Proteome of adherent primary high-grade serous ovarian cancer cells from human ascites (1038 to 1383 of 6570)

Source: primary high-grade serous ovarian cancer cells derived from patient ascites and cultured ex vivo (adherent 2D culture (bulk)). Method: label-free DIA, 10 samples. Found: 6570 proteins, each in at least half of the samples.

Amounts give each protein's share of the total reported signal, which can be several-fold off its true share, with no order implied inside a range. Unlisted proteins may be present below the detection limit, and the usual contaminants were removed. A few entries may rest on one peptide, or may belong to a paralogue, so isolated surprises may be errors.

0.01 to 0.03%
gene_name	name
AARS1	Alanine--tRNA ligase, cytoplasmic
ABCF1	ATP-binding cassette sub-family F member 1
ACAD9	Complex I assembly factor ACAD9, mitochondrial
ACADVL	Very long-chain specific acyl-CoA dehydrogenase, mitochondrial
ACTN2	Alpha-actinin-2
ADSS2	Adenylosuccinate synthetase isozyme 2
AGK	Acylglycerol kinase, mitochondrial
AHCYL1	S-adenosylhomocysteine hydrolase-like protein 1
AHSA1	Activator of 90 kDa heat shock protein ATPase homolog 1
AKR1C1	Aldo-keto reductase family 1 member C1
ALG5	Dolichyl-phosphate beta-glucosyltransferase
ALYREF	THO complex subunit 4
ANXA7	Annexin A7
AP1G1	AP-1 complex subunit gamma-1
AP3B1	AP-3 complex subunit beta-1
APRT	Adenine phosphoribosyltransferase
ARF5	ADP-ribosylation factor 5
ARF6	ADP-ribosylation factor 6
ARHGAP17	Rho GTPase-activating protein 17
ARID1A	AT-rich interactive domain-containing protein 1A
ASNS	Asparagine synthetase [glutamine-hydrolyzing]
ATAD3A	ATPase family AAA domain-containing protein 3A
ATP1B1	Sodium/potassium-transporting ATPase subunit beta-1
ATP2B1	Plasma membrane calcium-transporting ATPase 1
ATP5F1D	ATP synthase F(1) complex subunit delta, mitochondrial
ATP5PF	ATP synthase peripheral stalk subunit F6, mitochondrial
ATP6V1B1	V-type proton ATPase subunit B, kidney isoform
ATXN10	Ataxin-10
BAG2	BAG family molecular chaperone regulator 2
BCAP31	B-cell receptor-associated protein 31
BCL2L13	Bcl-2-like protein 13
BST1	ADP-ribosyl cyclase/cyclic ADP-ribose hydrolase 2
BTF3L4	Transcription factor BTF3 homolog 4
CACNG6	Voltage-dependent calcium channel gamma-6 subunit
CACYBP	Calcyclin-binding protein
CAD	Multifunctional protein CAD
CAPG	Macrophage-capping protein
CAPRIN1	Caprin-1
CARS1	Cysteine--tRNA ligase, cytoplasmic
CARS2	Probable cysteine--tRNA ligase, mitochondrial
CCAR2	Cell cycle and apoptosis regulator protein 2
CCDC6	Coiled-coil domain-containing protein 6
CD9	CD9 antigen
CDC27	Cell division cycle protein 27 homolog
CELF2	CUGBP Elav-like family member 2
CHMP4B	Charged multivesicular body protein 4b
CLPX	ATP-dependent clpX-like chaperone, mitochondrial
COBLL1	Cordon-bleu protein-like 1
COPE	Coatomer subunit epsilon
COTL1	Coactosin-like protein
COX7A2	Cytochrome c oxidase subunit 7A2, mitochondrial
CPOX	Oxygen-dependent coproporphyrinogen-III oxidase, mitochondrial
CRYZ	Quinone oxidoreductase
CSNK2A1	Casein kinase II subunit alpha
CSNK2B	Casein kinase II subunit beta
CTSC	Dipeptidyl peptidase 1
CUL4B	Cullin-4B
CYB5A	Cytochrome b5
CYP51A1	Lanosterol 14-alpha demethylase
DBN1	Drebrin
DCTN3	Dynactin subunit 3
DDX21	Nucleolar RNA helicase 2
DDX42	ATP-dependent RNA helicase DDX42
DDX46	Probable ATP-dependent RNA helicase DDX46
DHCR24	Delta(24)-sterol reductase
DNAJB4	DnaJ homolog subfamily B member 4
DNAJC10	DnaJ homolog subfamily C member 10
DPF2	Zinc finger protein ubi-d4
DRG1	Developmentally-regulated GTP-binding protein 1
DYNC1LI1	Cytoplasmic dynein 1 light intermediate chain 1
DYNC1LI2	Cytoplasmic dynein 1 light intermediate chain 2
DYNLL2	Dynein light chain 2, cytoplasmic
ECI1	Enoyl-CoA delta isomerase 1, mitochondrial
EFHD2	EF-hand domain-containing protein D2
EI24	Etoposide-induced protein 2.4 homolog
EIF2A	Eukaryotic translation initiation factor 2A
EIF3H	Eukaryotic translation initiation factor 3 subunit H
EIF3I	Eukaryotic translation initiation factor 3 subunit I
EIF3M	Eukaryotic translation initiation factor 3 subunit M
EIF4B	Eukaryotic translation initiation factor 4B
EIF4E	Eukaryotic translation initiation factor 4E
EMC1	ER membrane protein complex subunit 1
EMD	Emerin
ENO3	Beta-enolase
ENPEP	Glutamyl aminopeptidase
EPDR1	Mammalian ependymin-related protein 1
EPS15L1	Epidermal growth factor receptor substrate 15-like 1
EXOSC5	Exosome complex component RRP46
FADS2	Acyl-CoA 6-desaturase
FAM120A	Constitutive coactivator of PPAR-gamma-like protein 1
FAP	Prolyl endopeptidase FAP
FKBP11	Peptidyl-prolyl cis-trans isomerase FKBP11
FLOT2	Flotillin-2
GALNT2	Polypeptide N-acetylgalactosaminyltransferase 2
GBA1	Lysosomal acid glucosylceramidase
GCLM	Glutamate--cysteine ligase regulatory subunit
GFPT1	Glutamine--fructose-6-phosphate aminotransferase [isomerizing] 1
GLB1	Beta-galactosidase
GMFB	Glia maturation factor beta
GMPPA	Mannose-1-phosphate guanylyltransferase regulatory subunit alpha
GNB1	Guanine nucleotide-binding protein G(I)/G(S)/G(T) subunit beta-1
GNL1	Guanine nucleotide-binding protein-like 1
GORASP2	Golgi reassembly-stacking protein 2
GSS	Glutathione synthetase
GTF2I	General transcription factor II-I
GYG1	Glycogenin-1
H2AZ1	Histone H2A.Z
HDGFL2	Hepatoma-derived growth factor-related protein 2
HERC2	E3 ubiquitin-protein ligase HERC2
HMCES	Abasic site processing protein HMCES
HMOX1	Heme oxygenase 1
HNRNPF	Heterogeneous nuclear ribonucleoprotein F
HNRNPH3	Heterogeneous nuclear ribonucleoprotein H3
HRH4	Histamine H4 receptor
HSPB8	Heat shock protein beta-8
IDE	Insulin-degrading enzyme
IDH3A	Isocitrate dehydrogenase [NAD] subunit alpha, mitochondrial
IGF2R	Cation-independent mannose-6-phosphate receptor
IMPDH2	Inosine-5'-monophosphate dehydrogenase 2
IPO7	Importin-7
ISG15	Ubiquitin-like protein ISG15
ITGAV	Integrin alpha-V
ITGB2/ITGB7	Integrin beta-2
JPT2	Jupiter microtubule associated homolog 2
LAMTOR2	Ragulator complex protein LAMTOR2
LEMD2	LEM domain-containing protein 2
LGALS3BP	Galectin-3-binding protein
LGMN	Legumain
LRP1	Prolow-density lipoprotein receptor-related protein 1
LSS	Lanosterol synthase
LUC7L2	Putative RNA-binding protein Luc7-like 2
MAN2B1	Lysosomal alpha-mannosidase
MAP1LC3B2/MAP1LC3B	Microtubule-associated protein 1 light chain 3 beta 2
MAP4K4	Mitogen-activated protein kinase kinase kinase kinase 4
MCCC2	Methylcrotonoyl-CoA carboxylase beta chain, mitochondrial
MCTS1	Malignant T-cell-amplified sequence 1
MESD	LRP chaperone MESD
MPST	3-mercaptopyruvate sulfurtransferase
MRC2	C-type mannose receptor 2
MT-ATP6	ATP synthase F(0) complex subunit a
MTAP	S-methyl-5'-thioadenosine phosphorylase
MTCH1	Mitochondrial carrier homolog 1
MX1	Interferon-induced GTP-binding protein Mx1
MYO1B	Unconventional myosin-Ib
NAA15	N-alpha-acetyltransferase 15, NatA auxiliary subunit
NADK2	NAD kinase 2, mitochondrial
NAP1L4	Nucleosome assembly protein 1-like 4
NAPA	Alpha-soluble NSF attachment protein
NDRG4	Protein NDRG4
NDUFA4	Cytochrome c oxidase subunit NDUFA4
NDUFAF2	NADH dehydrogenase [ubiquinone] 1 alpha subcomplex assembly factor 2
NDUFB10	NADH dehydrogenase [ubiquinone] 1 beta subcomplex subunit 10
NDUFB4	NADH dehydrogenase [ubiquinone] 1 beta subcomplex subunit 4
NDUFB6	NADH dehydrogenase [ubiquinone] 1 beta subcomplex subunit 6
NDUFC2	NADH dehydrogenase [ubiquinone] 1 subunit C2
NDUFV1	NADH dehydrogenase [ubiquinone] flavoprotein 1, mitochondrial
NDUFV2	NADH dehydrogenase [ubiquinone] flavoprotein 2, mitochondrial
NENF	Neudesin
NIBAN2	Protein Niban 2
NIPSNAP1	Protein NipSnap homolog 1
NIT2	Omega-amidase NIT2
NOP2	28S rRNA (cytosine(4447)-C(5))-methyltransferase
NPLOC4	Nuclear protein localization protein 4 homolog
NSFL1C	NSFL1 cofactor p47
NSUN2	RNA cytosine C(5)-methyltransferase NSUN2
NT5E	5'-nucleotidase
NUDT21	Cleavage and polyadenylation specificity factor subunit 5
OGDH	2-oxoglutarate dehydrogenase complex component E1
OGT	UDP-N-acetylglucosamine--peptide N-acetylglucosaminyltransferase 110 kDa subunit
PACSIN2	Protein kinase C and casein kinase substrate in neurons protein 2
PAFAH1B1	Platelet-activating factor acetylhydrolase IB subunit beta
PALM	Paralemmin-1
PCMT1	Protein-L-isoaspartate(D-aspartate) O-methyltransferase
PCYOX1	Prenylcysteine oxidase 1
PDAP1	28 kDa heat- and acid-stable phosphoprotein
PDCD10	Programmed cell death protein 10
PDXK	Pyridoxal kinase
PEF1	Peflin
PFDN2	Prefoldin subunit 2
PFKL	ATP-dependent 6-phosphofructokinase, liver type
PICALM	Phosphatidylinositol-binding clathrin assembly protein
PITRM1	Presequence protease, mitochondrial
PLBD2	Putative phospholipase B-like 2
PLOD3	Multifunctional procollagen lysine hydroxylase and glycosyltransferase LH3
PLP2	Proteolipid protein 2
POLG	DNA polymerase subunit gamma-1
POR	NADPH--cytochrome P450 reductase
PPIC	Peptidyl-prolyl cis-trans isomerase C
PPME1	Protein phosphatase methylesterase 1
PPP1CB	Serine/threonine-protein phosphatase PP1-beta catalytic subunit
PPP3CA	Protein phosphatase 3 catalytic subunit alpha
PPP5C	Serine/threonine-protein phosphatase 5
PRAF2	PRA1 family protein 2
PRMT5	Protein arginine N-methyltransferase 5
PRPF40A	Pre-mRNA-processing factor 40 homolog A
PSMB5	Proteasome subunit beta type-5
PSMB7	Proteasome subunit beta type-7
PSMD2	26S proteasome non-ATPase regulatory subunit 2
PSMD5	26S proteasome non-ATPase regulatory subunit 5
PSMD6	26S proteasome non-ATPase regulatory subunit 6
PSMD9	26S proteasome non-ATPase regulatory subunit 9
PTGR1	Prostaglandin reductase 1
PTGS1	Prostaglandin G/H synthase 1
PUF60	Poly(U)-binding-splicing factor PUF60
PURA	Transcriptional activator protein Pur-alpha
QARS1	Glutamine--tRNA ligase
QDPR	Dihydropteridine reductase
RAB35	Ras-related protein Rab-35
RAB5B	Ras-related protein Rab-5B
RAI14	Ankycorbin
RALB	Ras-related protein Ral-B
RANBP3	Ran-binding protein 3
RANGAP1	Ran GTPase-activating protein 1
RBM39	RNA-binding protein 39
RDH11	Retinol dehydrogenase 11
RHOG	Rho-related GTP-binding protein RhoG
RMDN1	Regulator of microtubule dynamics protein 1
RO60	RNA-binding protein RO60
RPL36A	Large ribosomal subunit protein eL42
RRS1	Ribosome biogenesis regulatory protein homolog
RTCA	RNA 3'-terminal phosphate cyclase
SAE1	SUMO-activating enzyme subunit 1
SAFB2	Scaffold attachment factor B2
SAP18	Histone deacetylase complex subunit SAP18
SBDS	Ribosome maturation protein SBDS
SCRN1	Secernin-1
SELENOF	Selenoprotein F
SERPINB9	Serpin B9
SERPINE1	Plasminogen activator inhibitor 1
SERPINE2	Glia-derived nexin
SF1	Splicing factor 1
SF3A1	Splicing factor 3A subunit 1
SF3B2	Splicing factor 3B subunit 2
SFXN3	Sideroflexin-3
SGTA	Small glutamine-rich tetratricopeptide repeat-containing protein alpha
SH3GLB1	Endophilin-B1
SH3PXD2B	SH3 and PX domain-containing protein 2B
SLIRP	SRA stem-loop-interacting RNA-binding protein, mitochondrial
SMS	Spermine synthase
SNRNP200	U5 small nuclear ribonucleoprotein 200 kDa helicase
SNRNP70	U1 small nuclear ribonucleoprotein 70 kDa
SNRPA	U1 small nuclear ribonucleoprotein A
SNRPE	Small nuclear ribonucleoprotein E
SNTB2	Beta-2-syntrophin
SNX12	Sorting nexin-12
SPCS3	Signal peptidase complex subunit 3
SPECC1L	Cytospin-A
SPG21	Maspardin
SRP72	Signal recognition particle subunit SRP72
SRPRB	Signal recognition particle receptor subunit beta
SRSF10	Serine/arginine-rich splicing factor 10
SRSF5	Serine/arginine-rich splicing factor 5
SRSF6	Serine/arginine-rich splicing factor 6
SRSF9	Serine/arginine-rich splicing factor 9
STAT3	Signal transducer and activator of transcription 3
STIM1	Stromal interaction molecule 1
STOM	Stomatin
STT3B	Dolichyl-diphosphooligosaccharide--protein glycosyltransferase subunit STT3B
SUGT1	Protein SGT1 homolog
SULT1A3/SULT1A4	Sulfotransferase 1A3
TEX264	Testis-expressed protein 264
TIMM13	Mitochondrial import inner membrane translocase subunit Tim13
TIMM50	Mitochondrial import inner membrane translocase subunit TIM50
TM9SF3	Transmembrane 9 superfamily member 3
TMEM214	Transmembrane protein 214
TMX4	Thioredoxin-related transmembrane protein 4
TOM1	Target of Myb1 membrane trafficking protein
TOMM70	Mitochondrial import receptor subunit TOM70
TOPBP1	DNA topoisomerase 2-binding protein 1
TPBG	Trophoblast glycoprotein
TPX2	Targeting protein for Xklp2
TRA2B	Transformer-2 protein homolog beta
TRAP1	Heat shock protein 75 kDa, mitochondrial
TRMT10C	tRNA methyltransferase 10 homolog C
TUBB3	Tubulin beta-3 chain
TUBB8	Tubulin beta-8 chain
TWF2	Twinfilin-2
UBA6	Ubiquitin-like modifier-activating enzyme 6
UBAP2L	Ubiquitin-associated protein 2-like
UBE2K	Ubiquitin-conjugating enzyme E2 K
UBE2M	NEDD8-conjugating enzyme Ubc12
UFL1	E3 UFM1-protein ligase 1
VASP	Vasodilator-stimulated phosphoprotein
VBP1	Prefoldin subunit 3
VPS26B	Vacuolar protein sorting-associated protein 26B
VPS29	Vacuolar protein sorting-associated protein 29
WFS1	Wolframin

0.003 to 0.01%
symbol	name
ACAP1	Arf-GAP with coiled-coil, ANK repeat and PH domain-containing protein 1
AIMP1	Aminoacyl tRNA synthase complex-interacting multifunctional protein 1
AKR1A1	Aldo-keto reductase family 1 member A1
ALDH1B1	Aldehyde dehydrogenase X, mitochondrial
ARPC1A	Actin-related protein 2/3 complex subunit 1A
ASS1	Argininosuccinate synthase
CEPT1	Choline/ethanolaminephosphotransferase 1
CHD4	Chromodomain-helicase-DNA-binding protein 4
CHMP3	Charged multivesicular body protein 3
COX7C	Cytochrome c oxidase subunit 7C, mitochondrial
CSDE1	Cold shock domain-containing protein E1
DCBLD2	Discoidin, CUB and LCCL domain-containing protein 2
DEK	Protein DEK
DNAH5	Dynein axonemal heavy chain 5
ECHDC1	Ethylmalonyl-CoA decarboxylase
EIF1AX	Eukaryotic translation initiation factor 1A, X-chromosomal
FERMT2	Fermitin family homolog 2
GMPPB	Mannose-1-phosphate guanylyltransferase catalytic subunit beta
GOLGA1	Golgin subfamily A member 1
GOPC	Golgi-associated PDZ and coiled-coil motif-containing protein
HEXA	Beta-hexosaminidase subunit alpha
HIGD1A	HIG1 domain family member 1A, mitochondrial
HPRT1	Hypoxanthine-guanine phosphoribosyltransferase
IER3IP1	Immediate early response 3-interacting protein 1
ISOC2	Isochorismatase domain-containing protein 2
ITPA	Inosine triphosphate pyrophosphatase
KRAS	GTPase KRas
LIPA	Lysosomal acid lipase/cholesteryl ester hydrolase
LSM2	U6 snRNA-associated Sm-like protein LSm2
MYLK	Myosin light chain kinase, smooth muscle
NAPG	Gamma-soluble NSF attachment protein
NDRG1	Protein NDRG1
OXCT1	Succinyl-CoA:3-ketoacid coenzyme A transferase 1, mitochondrial
PALLD	Palladin
PARVA	Alpha-parvin
PDLIM4	PDZ and LIM domain protein 4
PNMA2	Paraneoplastic antigen Ma2
PPP1R7	Protein phosphatase 1 regulatory subunit 7
PYGM	Glycogen phosphorylase, muscle form
RANBP2	E3 SUMO-protein ligase RanBP2
RAP1GDS1	Rap1 GTPase-GDP dissociation stimulator 1
RBBP7	Histone-binding protein RBBP7
RIC8A	Chaperone Ric-8A
RPRD1B	Regulation of nuclear pre-mRNA domain-containing protein 1B
RPS21	Small ribosomal subunit protein eS21
SCAMP3	Secretory carrier-associated membrane protein 3
SEPHS1	Selenide, water dikinase 1
SF3A3	Splicing factor 3A subunit 3
SNRPA1	U2 small nuclear ribonucleoprotein A'
SP100	Nuclear autoantigen Sp-100
SPCS2	Signal peptidase complex subunit 2
SRSF2	Serine/arginine-rich splicing factor 2
STRN	Striatin
STT3A	Dolichyl-diphosphooligosaccharide--protein glycosyltransferase subunit STT3A
TWF1	Twinfilin-1
UAP1	UDP-N-acetylhexosamine pyrophosphorylase
UBQLN1	Ubiquilin-1
VPS25	Vacuolar protein-sorting-associated protein 25
XPO1	Exportin-1